## Gallus gallus A4ZZ65 Calpain

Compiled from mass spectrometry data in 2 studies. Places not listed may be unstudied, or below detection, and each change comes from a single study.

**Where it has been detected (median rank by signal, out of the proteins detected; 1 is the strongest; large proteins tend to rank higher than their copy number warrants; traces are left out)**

- embryonic fibroblasts — #390 of 2300 (1 study)
- chondrogenic micromass culture — #1800 of 5900 (1 study)

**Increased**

- day 15 vs day 1 of chondrogenic culture — chondrogenic micromass cultures from chicken embryonic limb bud chondroprogenitor cells — 2.2× (n=3)
- day 6 vs day 1 of chondrogenic culture — chondrogenic micromass cultures from chicken embryonic limb bud chondroprogenitor cells — 1.7× (n=3)